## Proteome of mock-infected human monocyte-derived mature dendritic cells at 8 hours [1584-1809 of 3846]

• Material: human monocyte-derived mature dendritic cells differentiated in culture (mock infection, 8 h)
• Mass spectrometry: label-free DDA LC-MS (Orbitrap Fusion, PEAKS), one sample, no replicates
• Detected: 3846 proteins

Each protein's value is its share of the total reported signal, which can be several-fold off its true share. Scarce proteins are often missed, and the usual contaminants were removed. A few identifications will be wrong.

rank	gene	accession	protein	share (ppm)
1584	SRPRA	P08240	Signal recognition particle receptor subunit alpha	67
1585	ACIN1	E7EQT4	Apoptotic chromatin condensation inducer in the nucleus	67
1586	COMMD2	Q86X83	COMM domain-containing protein 2	67
1587	PKN1	Q16512	Serine/threonine-protein kinase N1	67
1588	RP1	A0A1B0GUH0	Oxygen-regulated protein 1	66
1589	SURF4	O15260	Surfeit locus protein 4	66
1590	APPL1	Q9UKG1	DCC-interacting protein 13-alpha	66
1591	CRYZ	Q08257	Quinone oxidoreductase	66
1592	DAPP1	Q9UN19	Dual adapter for phosphotyrosine and 3-phosphotyrosine and 3-phosphoinositide	66
1593	STOML2	A0A087WYB4	Stomatin-like protein 2 mitochondrial	66
1594	PML	P29590	Protein PML	66
1595	EPN1	Q9Y6I3	Epsin-1	66
1596	PRPS1L1	P21108	Ribose-phosphate pyrophosphokinase 3	66
1597	SH3GL1	Q99961	Endophilin-A2	66
1598	PRKCB	P05771	Protein kinase C beta type	66
1599	QKI	Q96PU8	KH domain-containing RNA-binding protein QKI	66
1600	CBL	P22681	E3 ubiquitin-protein ligase CBL	66
1601	LSM3	P62310	U6 snRNA-associated Sm-like protein LSm3	65
1602	PPIF	P30405	Peptidyl-prolyl cis-trans isomerase F, mitochondrial	65
1603	SELENOF	A0A087X1G7	Selenoprotein F	65
1604	SMC3	Q9UQE7	Structural maintenance of chromosomes protein 3	65
1605	LUC7L2	Q9Y383	Putative RNA-binding protein Luc7-like 2	65
1606	VPS11	Q9H270	Vacuolar protein sorting-associated protein 11 homolog	64
1607	PVR	A0A0A0MSA9	Poliovirus receptor	64
1608	NHERF1	O14745	Na(+)/H(+) exchange regulatory cofactor NHE-RF1	64
1609	STK26	Q8NBY1	Serine/threonine-protein kinase 26	64
1610	PLOD3	O60568	Multifunctional procollagen lysine hydroxylase and glycosyltransferase LH3	64
1611	PLAUR	Q03405	Urokinase plasminogen activator surface receptor	64
1612	MMAB	S4R3P5	Cob(I)yrinic acid a c-diamide adenosyltransferase mitochondrial	64
1613	STAM2	O75886	Signal transducing adapter molecule 2	64
1614	FARSA	Q9Y285	Phenylalanine--tRNA ligase alpha subunit	64
1615	RABGGTA	Q92696	Geranylgeranyl transferase type-2 subunit alpha	64
1616	LBR	Q14739	Delta(14)-sterol reductase LBR	64
1617	IDE	P14735	Insulin-degrading enzyme	64
1618	PECAM1	P16284	Platelet endothelial cell adhesion molecule	64
1619	ACOX3	O15254	Peroxisomal acyl-coenzyme A oxidase 3	64
1620	ADAM8	P78325	Disintegrin and metalloproteinase domain-containing protein 8	63
1621	ACSS2	Q9NR19	Acetyl-coenzyme A synthetase, cytoplasmic	63
1622	MTSS1	O43312	Protein MTSS 1	63
1623	TPMT	P51580	Thiopurine S-methyltransferase	63
1624	TMED1	Q13445	Transmembrane emp24 domain-containing protein 1	63
1625	PRDX2	P32119	Peroxiredoxin-2	63
1626	CD83	A0A087WX61	CD83 antigen	63
1627	HEXB	P07686	Beta-hexosaminidase subunit beta	63
1628	RBM39	Q14498	RNA-binding protein 39	63
1629	TRAPPC3	O43617	Trafficking protein particle complex subunit 3	63
1630	UFL1	O94874	E3 UFM1-protein ligase 1	63
1631	ENOPH1	Q9UHY7	Enolase-phosphatase E1	63
1632	NDUFB9	Q9Y6M9	NADH dehydrogenase [ubiquinone] 1 beta subcomplex subunit 9	63
1633	PFDN6	O15212	Prefoldin subunit 6	63
1634	TAOK3	Q9H2K8	Serine/threonine-protein kinase TAO3	63
1635	TMX3	Q96JJ7	Protein disulfide-isomerase TMX3	62
1636	DYNLL2	Q96FJ2	Dynein light chain 2, cytoplasmic	62
1637	DCUN1D1	Q96GG9	DCN1-like protein 1	62
1638	RAB11FIP1	Q6WKZ4	Rab11 family-interacting protein 1	62
1639	RHEB	Q15382	GTP-binding protein Rheb	62
1640	ARIH1	Q9Y4X5	E3 ubiquitin-protein ligase ARIH1	62
1641	CD84	Q9UIB8	SLAM family member 5	62
1642	LSM8	C9JIZ0	LSM8 homolog U6 small nuclear RNA associated (S. cerevisiae) isoform CRA_a	62
1643	BRCC3	P46736	Lys-63-specific deubiquitinase BRCC36	62
1644	BCL2L1	Q5QP56	Bcl-2-like protein 1	62
1645	GOLGA5	Q8TBA6	Golgin subfamily A member 5	62
1646	GGH	Q92820	Gamma-glutamyl hydrolase	62
1647	MYO9B	M0R0P8	Unconventional myosin-IXb	61
1648	VDAC2	A0A0A0MR02	Voltage-dependent anion-selective channel protein 2	61
1649	PAIP1	Q9H074	Polyadenylate-binding protein-interacting protein 1	61
1650	SIGLEC9	Q9Y336	Sialic acid-binding Ig-like lectin 9	61
1651	PBDC1	Q9BVG4	Protein PBDC1	61
1652	PCNA	P12004	Proliferating cell nuclear antigen	61
1653	LYST	Q99698	Lysosomal-trafficking regulator	61
1654	GMPR2	H0YNJ6	GMP reductase	61
1655	CMTM6	Q9NX76	CKLF-like MARVEL transmembrane domain-containing protein 6	61
1656	ACBD3	Q9H3P7	Golgi resident protein GCP60	61
1657	PXN	A0A1B0GTU4	Paxillin	61
1658	RPL9	P32969	Large ribosomal subunit protein uL6	61
1659	RAB7B	Q96AH8	Ras-related protein Rab-7b	61
1660	GATD1	Q8NB37	Glutamine amidotransferase-like class 1 domain-containing protein 1	61
1661	VAMP7	P51809	Vesicle-associated membrane protein 7	61
1662	DDX39A	O00148	ATP-dependent RNA helicase DDX39A	61
1663	METAP1	P53582	Methionine aminopeptidase 1	60
1664	RRAGA	Q7L523	Ras-related GTP-binding protein A	60
1665	SMAP1	Q8IYB5	Stromal membrane-associated protein 1	60
1666	CRK	P46108	Adapter molecule crk	60
1667	MYO1E	Q12965	Unconventional myosin-Ie	60
1668	ABRAXAS2	Q15018	BRISC complex subunit Abraxas 2	60
1669	WFS1	O76024	Wolframin	60
1670	PGP	A6NDG6	Glycerol-3-phosphate phosphatase	60
1671	CYTH1	Q15438	Cytohesin-1	60
1672	ALAD	P13716	Delta-aminolevulinic acid dehydratase	60
1673	EML3	B7WPE2	Echinoderm microtubule associated protein like 3 isoform CRA_e	59
1674	PNPO	Q9NVS9	Pyridoxine-5'-phosphate oxidase	59
1675	SELENOT	A0A087WVA1	Selenoprotein T	59
1676	MAN2A1	Q16706	Alpha-mannosidase 2	59
1677	ADPRH	P54922	ADP-ribosylhydrolase ARH1	59
1678	PTK2B	Q14289	Protein-tyrosine kinase 2-beta	59
1679	CAMK1D	Q8IU85	Calcium/calmodulin-dependent protein kinase type 1D	59
1680	BRK1	Q8WUW1	Protein BRICK1	59
1681	CHMP4A	Q9BY43	Charged multivesicular body protein 4a	59
1682	HIP1	O00291	Huntingtin-interacting protein 1	58
1683	KPNA3	O00505	Importin subunit alpha-4	58
1684	CUL1	Q13616	Cullin-1	58
1685	TAP2	X5CMH5	Antigen peptide transporter 2	58
1686	PTPN12	Q05209	Tyrosine-protein phosphatase non-receptor type 12	58
1687	PLBD2	Q8NHP8	Putative phospholipase B-like 2	58
1688	PARP4	Q9UKK3	Protein mono-ADP-ribosyltransferase PARP4	58
1689	TIAL1	Q01085	Nucleolysin TIAR	58
1690	TKFC	Q3LXA3	Triokinase/FMN cyclase	58
1691	ALOX5	P09917	Polyunsaturated fatty acid 5-lipoxygenase	58
1692	TM9SF4	A0A0C4DFM1	Transmembrane 9 superfamily member	58
1693	ERLIN2	E5RHW4	Erlin-2	58
1694	TTC1	Q99614	Tetratricopeptide repeat protein 1	58
1695	HCN2	Q9UL51	Potassium/sodium hyperpolarization-activated cyclic nucleotide-gated channel 2	57
1696	STXBP3	O00186	Syntaxin-binding protein 3	57
1697	IPO5	O00410	Importin-5	57
1698	AP3M1	Q9Y2T2	AP-3 complex subunit mu-1	57
1699	PDLIM7	Q9NR12	PDZ and LIM domain protein 7	57
1700	SACM1L	Q9NTJ5	Phosphatidylinositol-3-phosphatase SAC1	57
1701	FOCAD	Q5VW36	Focadhesin	57
1702	SLC39A11	Q8N1S5	Zinc transporter ZIP11	57
1703	PPM1B	O75688	Protein phosphatase 1B	57
1704	DNPEP	Q9ULA0	Aspartyl aminopeptidase	57
1705	ACTR1B	P42025	Beta-centractin	57
1706	UBL5	Q9BZL1	Ubiquitin-like protein 5	57
1707	TAMALIN	Q7Z6J2	Protein TAMALIN	57
1708	TNPO3	Q9Y5L0	Transportin-3	57
1709	SEL1L	Q9UBV2	Protein sel-1 homolog 1	57
1710	NMI	Q13287	N-myc-interactor	57
1711	NDUFA5	H7BYD0	NADH dehydrogenase [ubiquinone] 1 alpha subcomplex subunit 5	57
1712	RBM12	Q9NTZ6	RNA-binding protein 12	57
1713	GPT	P24298	Alanine aminotransferase 1	56
1714	VPS16	Q9H269	Vacuolar protein sorting-associated protein 16 homolog	56
1715	EEF1E1	O43324	Eukaryotic translation elongation factor 1 epsilon-1	56
1716	YBX3	P16989	Y-box-binding protein 3	56
1717	CUTA	C9IZG4	Protein CutA	56
1718	TBL2	E9PF19	Transducin beta-like protein 2	56
1719	GIT2	Q14161	ARF GTPase-activating protein GIT2	56
1720	ZCCHC8	Q6NZY4	Zinc finger CCHC domain-containing protein 8	56
1721	AGA	P20933	N(4)-(beta-N-acetylglucosaminyl)-L-asparaginase	56
1722	POFUT1	Q9H488	GDP-fucose protein O-fucosyltransferase 1	56
1723	COQ5	Q5HYK3	2-methoxy-6-polyprenyl-1,4-benzoquinol methylase, mitochondrial	56
1724	RBM25	P49756	RNA-binding protein 25	56
1725	NCF4	Q15080	Neutrophil cytosol factor 4	56
1726	ISCU	Q9H1K1	Iron-sulfur cluster assembly enzyme ISCU	56
1727	PLD3	Q8IV08	5'-3' exonuclease PLD3	56
1728	ABHD12	Q8N2K0	Lysophosphatidylserine lipase ABHD12	56
1729	TCERG1	O14776	Transcription elongation regulator 1	56
1730	ILVBL	A1L0T0	2-hydroxyacyl-CoA lyase 2	56
1731	DNAJC8	O75937	DnaJ homolog subfamily C member 8	56
1732	MAP4	P27816	Microtubule-associated protein 4	56
1733	LUC7L3	J3KPP4	Cisplatin resistance-associated overexpressed protein isoform CRA_b	55
1734	DNAJC3	Q13217	DnaJ homolog subfamily C member 3	55
1735	NDUFB4	O95168	NADH dehydrogenase [ubiquinone] 1 beta subcomplex subunit 4	55
1736	SNX8	Q9Y5X2	Sorting nexin-8	55
1737	ARL1	F8VYN9	ADP-ribosylation factor-like protein 1	55
1738	ARPC5L	Q9BPX5	Actin-related protein 2/3 complex subunit 5-like protein	55
1739	IKZF1	Q13422	DNA-binding protein Ikaros	55
1740	ZFYVE19	H3BRF9	Abscission/NoCut checkpoint regulator	55
1741	LAMTOR2	Q9Y2Q5	Ragulator complex protein LAMTOR2	55
1742	NDUFV2	P19404	NADH dehydrogenase [ubiquinone] flavoprotein 2, mitochondrial	55
1743	CCDC22	O60826	Coiled-coil domain-containing protein 22	55
1744	UAP1L1	Q3KQV9	UDP-N-acetylhexosamine pyrophosphorylase-like protein 1	55
1745	TSC22D4	Q9Y3Q8	TSC22 domain family protein 4	55
1746	SMARCA5	O60264	SWI/SNF-related matrix-associated actin-dependent regulator of chromatin subfamily A member 5	55
1747	SEPHS1	P49903	Selenide, water dikinase 1	54
1748	PIK3R1	P27986	Phosphatidylinositol 3-kinase regulatory subunit alpha	54
1749	PPP2R5C	Q13362	Serine/threonine-protein phosphatase 2A 56 kDa regulatory subunit gamma isoform	54
1750	SPECC1	Q5M775	Cytospin-B	54
1751	NEK6	Q9HC98	Serine/threonine-protein kinase Nek6	54
1752	STMN1	A2A2D0	Stathmin	54
1753	NDUFB11	Q9NX14	NADH dehydrogenase [ubiquinone] 1 beta subcomplex subunit 11, mitochondrial	54
1754	CYP2S1	Q96SQ9	Cytochrome P450 2S1	54
1755	PABPC4	Q13310	Polyadenylate-binding protein 4	54
1756	ARFIP1	P53367	Arfaptin-1	54
1757	MAVS	Q7Z434	Mitochondrial antiviral-signaling protein	54
1758	PGM1	P36871	Phosphoglucomutase-1	54
1759	CAMK2D	D6R938	Calcium/calmodulin-dependent protein kinase (CaM kinase) II delta isoform CRA_e	54
1760	TMF1	P82094	TATA element modulatory factor	54
1761	ARFGAP1	Q8N6T3	ADP-ribosylation factor GTPase-activating protein 1	54
1762	SPR	P35270	Sepiapterin reductase	54
1763	XRN2	Q9H0D6	5'-3' exoribonuclease 2	53
1764	RHOT2	Q8IXI1	Mitochondrial Rho GTPase 2	53
1765	TOR1AIP2	Q8NFQ8	Torsin-1A-interacting protein 2	53
1766	TSG101	F5H442	Tumor susceptibility gene 101 protein	53
1767	NCSTN	Q92542	Nicastrin	53
1768	BATF3	Q9NR55	Basic leucine zipper transcriptional factor ATF-like 3	53
1769	MTHFD1	P11586	C-1-tetrahydrofolate synthase, cytoplasmic	53
1770	RAP2C	Q9Y3L5	Ras-related protein Rap-2c	53
1771	SSR3	C9JA28	Translocon-associated protein subunit gamma	53
1772	ASCC3	Q8N3C0	Activating signal cointegrator 1 complex subunit 3	53
1773	GLIPR1	P48060	Glioma pathogenesis-related protein 1	53
1774	STAT5B	P51692	Signal transducer and activator of transcription 5B	53
1775	ALDH4A1	P30038	Delta-1-pyrroline-5-carboxylate dehydrogenase, mitochondrial	53
1776	LRRK1	Q38SD2	Leucine-rich repeat serine/threonine-protein kinase 1	53
1777	PURA	Q00577	Transcriptional activator protein Pur-alpha	53
1778	AP1S2	P56377	AP-1 complex subunit sigma-2	53
1779	TMCO1	Q9UM00	Calcium load-activated calcium channel	53
1780	GLG1	Q92896	Golgi apparatus protein 1	53
1781	EPS15L1	M0R165	Epidermal growth factor receptor substrate 15-like 1	53
1782	ADPRS	Q9NX46	ADP-ribosylhydrolase ARH3	53
1783	UBFD1	H3BRL3	Ubiquitin domain-containing protein UBFD1	52
1784	OGT	O15294	UDP-N-acetylglucosamine--peptide N-acetylglucosaminyltransferase 110 kDa subunit	52
1785	KPNA1	P52294	Importin subunit alpha-5	52
1786	ATP2B2	Q01814	Plasma membrane calcium-transporting ATPase 2	52
1787	F8A1	P23610	40-kDa huntingtin-associated protein	52
1788	STRN	O43815	Striatin	52
1789	PPP1R21	Q6ZMI0	Protein phosphatase 1 regulatory subunit 21	52
1790	PRRC2C	E7EPN9	Protein PRRC2C	52
1791	ATP11A	P98196	Phospholipid-transporting ATPase IH	52
1792	PPP1CC	F8VYE8	Serine/threonine-protein phosphatase	52
1793	SAR1B	Q9Y6B6	Small COPII coat GTPase SAR1B	51
1794	IAH1	Q2TAA2	Isoamyl acetate-hydrolyzing esterase 1 homolog	51
1795	PSME3	P61289	Proteasome activator complex subunit 3	51
1796	RANBP3	B7Z7F3	Ran-binding protein 3	51
1797	DPF2	Q92785	Zinc finger protein ubi-d4	51
1798	SDCBP	O00560	Syntenin-1	51
1799	DHCR24	Q15392	Delta(24)-sterol reductase	51
1800	CCDC88A	Q3V6T2	Girdin	51
1801	NAXE	Q8NCW5	NAD(P)H-hydrate epimerase	51
1802	BCL10	O95999	B-cell lymphoma/leukemia 10	51
1803	MGST3	O14880	Glutathione S-transferase 3, mitochondrial	51
1804	STT3B	Q8TCJ2	Dolichyl-diphosphooligosaccharide--protein glycosyltransferase subunit STT3B	51
1805	HKDC1	Q2TB90	Hexokinase HKDC1	51
1806	WNK1	F5GWT4	Serine/threonine-protein kinase WNK1	51
1807	CBX1	P83916	Chromobox protein homolog 1	51
1808	PRKCA	P17252	Protein kinase C alpha type	51
1809	HGS	O14964	Hepatocyte growth factor-regulated tyrosine kinase substrate	51